== B4DKR1 – MICOS complex subunit MIC60 in Homo sapiens ==

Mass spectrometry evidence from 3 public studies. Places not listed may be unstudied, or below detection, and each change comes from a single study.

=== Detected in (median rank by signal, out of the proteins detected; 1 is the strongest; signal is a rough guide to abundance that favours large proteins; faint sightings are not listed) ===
  GAMG cells — #310 of 7400 (1 study)
  interventricular septum — #2800 of 5400 (1 study)

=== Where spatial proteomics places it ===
  mitochondrion — HEK293 cells